SDF2 (Stromal cell-derived factor 2), Homo sapiens (entries 1 to 290 of 581)

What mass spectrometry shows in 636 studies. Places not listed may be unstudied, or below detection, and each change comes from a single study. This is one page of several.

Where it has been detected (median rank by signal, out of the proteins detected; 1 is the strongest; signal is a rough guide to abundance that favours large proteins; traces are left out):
• NBL-S cells	rank 540 of 3900 (1 study)
• OVCAR-3 cells	rank 1100 of 7300 (3 studies, 610 to 3300)
• NLF cells	rank 740 of 3600 (1 study)
• PEO1 cells	rank 1100 of 6300 (1 study)
• astrocytes (Homo sapiens with Human immunodeficiency virus 1 with Severe acute respiratory syndrome coronavirus 2)	rank 1100 of 5600 (1 study)
• hepatic stellate cells	rank 1300 of 6400 (1 study)
• astrocytes (Homo sapiens with Severe acute respiratory syndrome coronavirus 2)	rank 1200 of 5600 (1 study)
• T47D cells	rank 1100 of 4800 (5 studies, 1100 to 2200)
• astrocytes	rank 1300 of 5600 (1 study)
• myoblasts	rank 1000 of 3400 (1 study)
• myoblasts (Homo sapiens with Zika virus)	rank 1000 of 3300 (1 study)
• pericytes (Homo sapiens with Severe acute respiratory syndrome coronavirus 2)	rank 1500 of 6500 (1 study)
• HCC1937 cells	rank 1200 of 4100 (1 study)
• glioblastoma primary cells	rank 1000 of 3200 (1 study)
• QH cells	rank 1100 of 3500 (1 study)
• OV231 cells	rank 1600 of 7200 (1 study)
• pericytes (Homo sapiens with Human immunodeficiency virus 1 with Severe acute respiratory syndrome coronavirus 2)	rank 1500 of 6500 (1 study)
• pericytes	rank 1600 of 6500 (1 study)
• BT-549 cells	rank 1700 of 7000 (3 studies, 1100 to 4800)
• K029A cells	rank 1600 of 6300 (1 study)
• VL-17A cells	rank 1700 of 6100 (1 study)
• dermal fibroblasts	rank 1600 of 5300 (6 studies, 660 to 3300)
• HSMM-C3 cells	rank 1400 of 4100 (1 study)
• NCI-H1975 cells	rank 1900 of 7900 (1 study)
• low-grade serous ovarian carcinoma cell lines	rank 1700 of 5500 (1 study)
• bronchoalveolar lavage fluid	rank 1500 of 4600 (1 study)
• Huh7 cells (Homo sapiens with MERS coronavirus)	rank 1900 of 6900 (1 study)
• dermal lymphatic endothelial cells	rank 1500 of 4600 (1 study)
• RH36 cells	rank 1500 of 4300 (1 study)
• cytotrophoblast progenitor cells	rank 1200 of 2900 (1 study)
• SK-MEL-147 cells	rank 2100 of 8000 (1 study)
• A431 cells	rank 2100 of 7900 (3 studies, 2000 to 2400)
• MDA-MB-468 cells	rank 1900 of 7000 (2 studies, 1700 to 2200)
• Ewing sarcoma cells	rank 2000 of 7300 (1 study)
• BLM cells	rank 2100 of 7700 (1 study)
• meibomian gland carcinoma cells	rank 1400 of 3800 (1 study)
• microglia	rank 2000 of 7200 (1 study)
• KMS-34 cells	rank 1600 of 4700 (1 study)
• luminal progenitor cells	rank 1800 of 5800 (1 study)
• midbrain organoids	rank 1900 of 6300 (1 study)
• germinal vesicle oocytes	rank 1900 of 6000 (1 study)
• patient-derived glioblastoma cells	rank 1600 of 4100 (1 study)
• bronchial epithelial cells (Homo sapiens with Severe acute respiratory syndrome coronavirus 2)	rank 1800 of 5400 (1 study)
• Patu-T cells	rank 1300 of 2800 (1 study)
• DAOY cells	rank 2100 of 7000 (1 study)
• HLE-B3 cells	rank 1700 of 4600 (1 study)
• cortical organoids	rank 1800 of 4900 (3 studies, 1600 to 3100)
• prostate cancer organoids	rank 2100 of 7100 (1 study)
• iPSC-derived neurons	rank 2200 of 7400 (4 studies, 2000 to 2200)
• bone marrow stromal cells	rank 1000 of 1600 (1 study)
• pancreatic cancer cells	rank 2000 of 6300 (1 study)
• urothelial tumor cells	rank 1600 of 3700 (1 study)
• NUGC-4 cells	rank 1200 of 2300 (1 study)
• coronary artery endothelial cells	rank 1400 of 3100 (3 studies, 1400 to 2900)
• mature monocyte-derived dendritic cells (Homo sapiens with human herpesvirus 1)	rank 1600 of 3800 (1 study)
• cardiac fibroblasts	rank 1500 of 3200 (2 studies, 1400 to 1600)
• pancreatic ductal adenocarcinoma xenograft (Homo sapiens with Mus musculus)	rank 1400 of 2800 (1 study)
• bronchial epithelial cells (Homo sapiens with Severe acute respiratory syndrome-related coronavirus)	rank 2000 of 5400 (1 study)
• limbal epithelial stem cells	rank 1700 of 4100 (1 study)
• SCC61 cells	rank 1500 of 3300 (1 study)
• U251 cells	rank 1800 of 4500 (2 studies)
• BT-20 cells	rank 2100 of 6000 (2 studies, 1600 to 2600)
• mature monocyte-derived dendritic cells	rank 1700 of 3800 (1 study)
• IMR-90 cells	rank 2300 of 7500 (1 study)
• SU.86.86 cells	rank 2400 of 7900 (1 study)
• PANC-1 and stellate cell co-culture	rank 1300 of 2200 (1 study)
• SK-N-BE(2)-C cells	rank 1800 of 4700 (1 study)
• MM.1S cells	rank 2000 of 5600 (8 studies, middle half 1500 to 2900)
• RD cells	rank 2400 of 7700 (2 studies, 1800 to 3000)
• endothelial colony forming cells	rank 2500 of 8300 (1 study)
• pancreatic β-like cell spheroids	rank 1300 of 2400 (1 study)
• AMO-1 cells	rank 1700 of 3900 (2 studies, 1200 to 2300)
• bone marrow stromal stem cells	rank 1700 of 3700 (1 study)
• KYSE-270 cells	rank 2500 of 8300 (1 study)
• Huh7 cells	rank 2300 of 7000 (10 studies, middle half 1900 to 2400)
• SK-MEL-28 cells	rank 2300 of 7000 (2 studies, 1900 to 2700)
• bronchial epithelial cells	rank 2100 of 5500 (1 study)
• BT40 cells	rank 1900 of 4600 (1 study)
• stratum corneum	rank 1700 of 3500 (1 study)
• mesenchymal stem cells	rank 2000 of 4800 (4 studies, 1300 to 4100)
• HFF-1 cells (Homo sapiens with Monkeypox virus)	rank 1600 of 3000 (1 study)
• KGN cells	rank 1900 of 4600 (2 studies, 1900 to 2000)
• HCA2 fibroblasts	rank 1300 of 2000 (1 study)
• iPSC-derived midbrain dopaminergic neurons	rank 2400 of 6800 (2 studies, 2100 to 2600)
• myotubes	rank 1400 of 2300 (2 studies, 1300 to 1400)
• Hep3B2.1-7 cells	rank 2300 of 6600 (1 study)
• RPMI-8226 cells	rank 2000 of 4900 (3 studies, 1100 to 2900)
• iPSC-derived dopaminergic neurons	rank 2700 of 8800 (1 study)
• brain organoids (Homo sapiens with Oropouche virus)	rank 2100 of 5200 (1 study)
• iPSC-derived cardiomyocytes	rank 2300 of 6200 (5 studies, 1400 to 3400)
• monocyte-derived mature dendritic cells (Homo sapiens with Human alphaherpesvirus 1)	rank 1800 of 3900 (1 study)
• skin fibroblasts	rank 2000 of 4500 (5 studies, 960 to 2400)
• monocyte-derived macrophages	rank 2200 of 5700 (5 studies, 1400 to 2900)
• jejunal enterocytes	rank 2300 of 6200 (1 study)
• monocyte-derived mature dendritic cells (Homo sapiens with Human alphaherpesvirus 2)	rank 1800 of 3900 (1 study)
• Calu-3 cells	rank 2500 of 7400 (2 studies, 1500 to 3600)
• mature monocyte-derived dendritic cells (Homo sapiens with human herpesvirus 2)	rank 1800 of 3800 (1 study)
• 3D bone model	rank 1700 of 3300 (1 study)
• lung tumor	rank 2300 of 5900 (2 studies, 1600 to 3000)
• nasal epithelium ALI culture (Homo sapiens with Severe acute respiratory syndrome coronavirus 2)	rank 1900 of 4300 (1 study)
• dental pulp stem cells	rank 1900 of 4400 (1 study)
• OCI cells	rank 1500 of 2600 (1 study)
• urothelial tumoroids	rank 1800 of 3800 (1 study)
• diffuse intrinsic pontine glioma cells	rank 1700 of 3300 (1 study)
• monocyte-derived mature dendritic cells	rank 1900 of 3900 (1 study)
• skin organoid epidermis	rank 2500 of 7100 (1 study)
• neurons	rank 2300 of 5800 (1 study)
• MFM223 and MDA-MB-231 cells	rank 2500 of 6900 (1 study)
• neutrophils	rank 2100 of 5000 (1 study)
• Merkel cell carcinoma xenograft tumor (Homo sapiens with Mus musculus)	rank 3100 of 11000 (1 study)
• ERα-CALUX cells	rank 2100 of 4700 (1 study)
• SK-N-SH cells	rank 1700 of 3300 (1 study)
• 143B cells	rank 2000 of 4500 (1 study)
• cultured adipocytes	rank 2400 of 6000 (1 study)
• Ishikawa cells	rank 2200 of 5400 (2 studies, 2100 to 2400)
• KM12SM cells	rank 2500 of 6700 (1 study)
• MD55A3 cells	rank 2700 of 7700 (1 study)
• HMy2.C1R cells	rank 2700 of 7700 (1 study)
• cartilage chondrocytes	rank 1700 of 3100 (1 study)
• trophectoderm stem cells	rank 1700 of 3000 (1 study)
• DKFZ-BT66 cells	rank 2300 of 5700 (1 study)
• pluripotent stem cell-derived neurons	rank 2000 of 4100 (1 study)
• olfactory neuroepithelial cells	rank 1700 of 2900 (1 study)
• PANC-1 cells	rank 2500 of 6600 (5 studies, 1400 to 4800)
• endothelial cells	rank 2000 of 4300 (1 study)
• NCH82 cells	rank 1600 of 2600 (1 study)
• alveolar type 2 epithelial cells	rank 1600 of 2600 (1 study)
• telencephalic organoids	rank 2400 of 5900 (1 study)
• CuFi-5 cells	rank 1900 of 3700 (1 study)
• HepG2 cells	rank 2500 of 6400 (18 studies, middle half 2100 to 3200)
• internal thoracic artery endothelial cells	rank 1700 of 3000 (1 study)
• SET-2 cells	rank 2400 of 5900 (1 study)
• Ramos cells	rank 2500 of 6600 (3 studies, 2100 to 3200)
• SK-OV-3 cells	rank 2100 of 4400 (2 studies, 1900 to 2200)
• granulosa cells	rank 1800 of 3400 (3 studies, 1600 to 2600)
• iPSC-derived cardiac cells	rank 2600 of 6800 (1 study)
• NB4 cells	rank 2200 of 4900 (2 studies, 1700 to 2700)
• LS174T cells	rank 2400 of 6000 (1 study)
• nasal epithelium ALI culture	rank 2100 of 4300 (1 study)
• fibroblasts	rank 2400 of 5700 (6 studies, 1200 to 4300)
• bile duct	rank 2200 of 4600 (1 study)
• liver sinusoidal endothelial cells	rank 2600 of 6800 (1 study)
• prostate cancer cells	rank 2900 of 8400 (2 studies, 1900 to 3900)
• blood outgrowth endothelial cells	rank 2900 of 8300 (1 study)
• BxPC-3 cells	rank 1900 of 3400 (2 studies, 1800 to 1900)
• hTERT RPE-1 cells	rank 2500 of 6100 (2 studies, 2200 to 2900)
• MDA-MB-231 cells	rank 2300 of 5000 (22 studies, middle half 1800 to 2800)
• trophectoderm-like cells	rank 3000 of 8600 (1 study)
• EBC-1 cells	rank 2300 of 5000 (2 studies, 1300 to 3300)
• lung	rank 3200 of 9800 (2 studies, 2100 to 4300)
• iPSC-derived endothelial cells	rank 2700 of 6700 (1 study)
• T-REx-293 cells	rank 2700 of 7100 (2 studies, 2500 to 3000)
• Calu-3 cells (Homo sapiens with Severe acute respiratory syndrome coronavirus 2)	rank 2800 of 7400 (4 studies, 1300 to 4400)
• HFF-1 cells	rank 2200 of 4700 (4 studies, 1400 to 3500)
• bone marrow mesenchymal stromal cells	rank 2300 of 4800 (2 studies, 2000 to 2500)
• keratinocytes	rank 2100 of 4100 (6 studies, 2000 to 2500)
• Huh7 cells (Homo sapiens with Severe acute respiratory syndrome coronavirus 2)	rank 2500 of 5900 (2 studies, 2400 to 2700)
• KM12C cells	rank 2700 of 6800 (1 study)
• DLD-1 cells	rank 2700 of 6800 (4 studies, 2500 to 5000)
• SK-N-SH cells (Homo sapiens with West Nile virus)	rank 1900 of 3200 (1 study)
• SK-N-SH cells (Homo sapiens with Japanese encephalitis virus)	rank 1900 of 3200 (1 study)
• Kasumi-1 cells	rank 2200 of 4500 (2 studies, 1400 to 3000)
• iPSC-derived cortical neurons	rank 2400 of 5500 (2 studies, 2000 to 2900)
• AML cells	rank 2600 of 6300 (2 studies, 2500 to 2800)
• N/TERT-1 keratinocytes	rank 2700 of 6900 (1 study)
• HFE145 cells	rank 1600 of 2400 (1 study)
• OE33 cells	rank 2200 of 4600 (2 studies, 1200 to 3200)
• HUVEC	rank 2900 of 7500 (4 studies, 2400 to 3800)
• bladder cancer cell lines	rank 2300 of 4900 (1 study)
• Hs 578T cells	rank 2500 of 5600 (2 studies, 1600 to 3400)
• NCI-H1650 cells	rank 1900 of 3300 (1 study)
• double-positive cells	rank 2600 of 5800 (1 study)
• hepatic progenitor cells	rank 2000 of 3400 (1 study)
• HPAF-II cells	rank 2000 of 3400 (2 studies, 980 to 3000)
• OV81.2 cells	rank 2900 of 7200 (1 study)
• glioblastoma stem cells	rank 2000 of 3400 (1 study)
• skeletal muscle myotubes	rank 2000 of 3600 (1 study)
• iPSC-derived myoblasts	rank 2600 of 5700 (1 study)
• THP-1 cells	rank 2700 of 6100 (8 studies, middle half 2400 to 3100)
• Huh7 cells (Homo sapiens with SARS coronavirus)	rank 2700 of 6500 (1 study)
• HT-1080 cells	rank 2800 of 6600 (4 studies, 1700 to 4200)
• cancer-associated fibroblasts	rank 2800 of 6700 (2 studies, 2500 to 3100)
• stem cell-derived islets	rank 2400 of 4700 (1 study)
• A549 cells (Homo sapiens with Severe acute respiratory syndrome coronavirus 2)	rank 2300 of 4500 (1 study)
• cultured cancer cells	rank 3200 of 8300 (1 study)
• WI-38 cells	rank 1700 of 2500 (1 study)
• iPSC-derived podocytes	rank 2000 of 3400 (1 study)
• MCF-7 cells	rank 2800 of 6400 (19 studies, middle half 2300 to 3800)
• iPSC-derived cardioids	rank 2400 of 4600 (1 study)
• Expi293F cells	rank 2100 of 3400 (1 study)
• colorectal cancer organoid cells	rank 2400 of 4700 (2 studies, 1800 to 3000)
• blood platelets	rank 2300 of 4100 (1 study)
• hESC-derived organoids	rank 3000 of 7200 (1 study)
• HFFF-TERT fibroblasts (Homo sapiens with Vaccinia virus)	rank 2900 of 6900 (2 studies, 2500 to 3400)
• RPE1 cells	rank 2200 of 3700 (2 studies, 1400 to 2900)
• HFFF-TERT fibroblasts	rank 2900 of 6900 (2 studies, 2500 to 3400)
• giant cell tumor of bone cells	rank 3000 of 7000 (1 study)
• bone marrow plasma cells	rank 2200 of 3900 (1 study)
• proximal tubular epithelial cells	rank 2800 of 6400 (1 study)
• hepatocyte-like cells	rank 2000 of 3300 (1 study)
• bone marrow mesenchymal stem cells	rank 2300 of 4000 (3 studies, 1100 to 2900)
• neural progenitor cells	rank 3100 of 7300 (3 studies, 1700 to 3700)
• CHME3 cells	rank 2200 of 3800 (1 study)
• NCI-H838 cells	rank 2000 of 3100 (1 study)
• cardiac endothelial cells	rank 3300 of 8400 (1 study)
• MIA PaCa-2 cells	rank 2800 of 6100 (8 studies, middle half 1800 to 3400)
• dentate gyrus	rank 2500 of 4900 (1 study)
• Caki-2 cells	rank 2100 of 3300 (1 study)
• HFFF2 cells (Homo sapiens with Human betaherpesvirus 5)	rank 3000 of 6800 (1 study)
• T cells	rank 2000 of 3000 (1 study)
• liver endothelial cells	rank 3400 of 8400 (1 study)
• HK-2 cells (Homo sapiens with Severe acute respiratory syndrome coronavirus 2)	rank 2400 of 4300 (1 study)
• Capan-2 cells	rank 2600 of 4900 (1 study)
• LGG275 astrocytoma cells	rank 2700 of 5300 (1 study)
• RCC4 cells	rank 3000 of 6300 (1 study)
• SH-SY5Y cells	rank 3200 of 7500 (13 studies, middle half 2500 to 5100)
• H1792 cells	rank 2000 of 2900 (1 study)
• GAMG cells	rank 3100 of 7000 (2 studies, 2300 to 3900)
• sensorimotor cortex	rank 2100 of 3200 (1 study)
• OMM2.3 cells	rank 2200 of 3300 (1 study)
• Caco-2 cells	rank 2600 of 4900 (4 studies, 1100 to 3200)
• HFFF2 cells	rank 3100 of 6700 (1 study)
• ECRF24 cells	rank 2200 of 3300 (1 study)
• MRC-5 cells	rank 2200 of 3500 (1 study)
• HMC3 cells	rank 3400 of 8100 (2 studies, 2100 to 4700)
• osteosarcoma cells	rank 3200 of 7100 (1 study)
• acute myeloid leukemia cells	rank 2500 of 4300 (1 study)
• U2OS cells	rank 3000 of 6400 (11 studies, middle half 2300 to 3800)
• SUM159PT cells	rank 2800 of 5500 (1 study)
• iPSC-derived retinal pigment epithelium	rank 3300 of 7600 (1 study)
• adipocytes	rank 2300 of 3700 (2 studies, 1600 to 3000)
• CA1 region of hippocampus	rank 2800 of 5300 (1 study)
• SCC-25 cells	rank 2200 of 3300 (1 study)
• TEX cells	rank 3100 of 6800 (1 study)
• SK-N-SH cells (Homo sapiens with Severe acute respiratory syndrome coronavirus 2)	rank 2600 of 4600 (1 study)
• AGS cells	rank 2700 of 5200 (2 studies, 2400 to 3100)
• cardiac organoids	rank 2800 of 5200 (2 studies, 2600 to 2900)
• TT cells	rank 3500 of 8100 (1 study)
• HaCaT cells	rank 3000 of 6200 (4 studies, 1700 to 4300)
• HEK293 cells	rank 3100 of 6600 (25 studies, middle half 2600 to 4000)
• N/TERT keratinocytes	rank 2600 of 4700 (1 study)
• TIG-3 cells	rank 3200 of 6700 (1 study)
• lentoid bodies	rank 3600 of 8700 (1 study)
• HT-29 cells	rank 3400 of 7500 (5 studies, 1500 to 3700)
• renal proximal tubular epithelial cells	rank 3400 of 7500 (1 study)
• induced hepatocytes	rank 3000 of 5900 (1 study)
• SKOV3-IP1 cells	rank 3100 of 6300 (1 study)
• HBEC3-KT cells	rank 2700 of 4600 (1 study)
• iPSC-derived midbrain progenitor cells	rank 3200 of 6700 (1 study)
• OECM-1 cells	rank 3200 of 6700 (1 study)
• HL-60 cells	rank 2900 of 5500 (2 studies, 2400 to 3400)
• articular chondrocytes	rank 3300 of 7200 (1 study)
• HEK293T cells (Homo sapiens with Severe acute respiratory syndrome coronavirus 2)	rank 2800 of 5200 (1 study)
• 293T cells	rank 3400 of 7600 (1 study)
• umbilical vein endothelial cells	rank 3000 of 5900 (3 studies, 1900 to 3200)
• RPTEC/TERT1 cells	rank 2500 of 4000 (1 study)
• middle temporal gyrus	rank 2200 of 3200 (1 study)
• synovial fibroblasts	rank 3100 of 6000 (1 study)
• AC16 cells (Homo sapiens with Severe acute respiratory syndrome coronavirus 2)	rank 2600 of 4400 (1 study)
• 293T cells (Homo sapiens with Severe acute respiratory syndrome coronavirus 2)	rank 3500 of 7600 (1 study)
• HepAD38 cells	rank 2600 of 4400 (1 study)
• mammary epithelial and breast cancer cell lines	rank 2600 of 4300 (1 study)
• LOUCY cells	rank 2400 of 3600 (1 study)
• OVCAR-8 cells	rank 3100 of 6000 (1 study)
• A2780 cells	rank 3400 of 7300 (1 study)
• renal proximal tubular epithelial cells (Homo sapiens with BK polyomavirus)	rank 3500 of 7500 (1 study)
• iPSC-derived astrocytes	rank 3300 of 6900 (3 studies, 2600 to 3800)
• perirhinal cortex	rank 2800 of 4900 (1 study)
• fibroblasts (Homo sapiens with human cytomegalovirus)	rank 3300 of 6600 (1 study)
• SW480 cells	rank 3300 of 6900 (7 studies, 2600 to 4300)
• kidney endothelial cells	rank 3700 of 8500 (1 study)
• U1 cells (Homo sapiens with Human immunodeficiency virus 1)	rank 3200 of 6400 (1 study)
• ACHN cells	rank 2400 of 3400 (1 study)
• urothelial cells	rank 3500 of 7500 (1 study)
• induced pluripotent stem cells	rank 3500 of 7700 (10 studies, middle half 2700 to 4500)
• cerebral organoids	rank 3300 of 6800 (4 studies, 2700 to 4100)
• lung endothelial cells	rank 3700 of 8500 (1 study)
• organotypic epidermis	rank 3300 of 6700 (1 study)
• A549-ACE2 cells (Homo sapiens with Severe acute respiratory syndrome coronavirus 2)	rank 3100 of 5700 (1 study)
• cultured breast cell line	rank 3400 of 6900 (1 study)
• A549-ACE2 cells (Homo sapiens with Severe acute respiratory syndrome-related coronavirus)	rank 3100 of 5700 (1 study)
• AsPC-1 cells	rank 3300 of 6700 (1 study)
• KG-1 cells	rank 3200 of 6000 (1 study)
• medulloblastoma tumor	rank 3700 of 8300 (1 study)
• jejunal mucosa	rank 3300 of 6400 (1 study)
• Caco-2 cells (Homo sapiens with Severe acute respiratory syndrome coronavirus 2)	rank 2900 of 5100 (4 studies, 2400 to 3300)
• enteroids	rank 3300 of 6300 (1 study)
• SNU-387 cells	rank 3300 of 6300 (2 studies, 3200 to 3400)
• valve interstitial cells	rank 3600 of 7600 (1 study)
• A549 cells	rank 3600 of 7700 (10 studies, middle half 3100 to 4300)